**BP2059 Thiolase in Bordetella pertussis**

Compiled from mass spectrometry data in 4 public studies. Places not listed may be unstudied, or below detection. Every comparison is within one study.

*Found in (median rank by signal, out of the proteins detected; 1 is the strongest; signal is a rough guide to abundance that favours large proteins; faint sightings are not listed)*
* cultured cells [no. 190 of 1500 (4 studies, 140 to 260)]

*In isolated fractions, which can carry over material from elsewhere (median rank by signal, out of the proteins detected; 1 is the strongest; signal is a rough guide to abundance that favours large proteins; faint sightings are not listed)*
* cultured cells, culture medium [no. 190 of 710 (1 study)]

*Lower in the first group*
* iron-depleted vs iron-replete medium, wild type [Bordetella pertussis Tohama I cultured in Steiner-Scholte medium]: 1.6-fold (n=4)
* iron-depleted vs iron-replete medium, hfq mutant [Bordetella pertussis Tohama I cultured in Steiner-Scholte medium]: 1.6-fold (n=4)